Zea mays LOC100274222 (Ubiquitin receptor RAD23)

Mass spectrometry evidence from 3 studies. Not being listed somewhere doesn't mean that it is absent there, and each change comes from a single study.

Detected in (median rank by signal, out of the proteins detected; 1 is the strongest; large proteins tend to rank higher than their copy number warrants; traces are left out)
  leaf (Zea mays with Bipolaris maydis); rank 380 of 680 (1 study)
  leaf; rank 800 of 1600 (2 studies, 560 to 1000)

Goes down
  PEG osmotic stress vs control in sensitive line [leaves of popcorn maize seedlings of the osmotic-sensitive inbred line 1877-3]: 1.9-fold (n=3)